# rpl23a.L 60S ribosomal protein L23a in Xenopus laevis

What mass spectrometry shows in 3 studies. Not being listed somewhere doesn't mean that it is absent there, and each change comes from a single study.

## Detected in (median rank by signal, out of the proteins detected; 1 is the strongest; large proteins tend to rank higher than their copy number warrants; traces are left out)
oocytes | no. 140 of 5100 (1 study)
animal cap blastomeres | no. 62 of 740 (1 study)

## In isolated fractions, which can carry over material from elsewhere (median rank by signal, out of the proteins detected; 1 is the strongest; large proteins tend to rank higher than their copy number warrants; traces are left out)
D11 blastomere, aspirated subcellular portion | no. 71 of 1200 (1 study)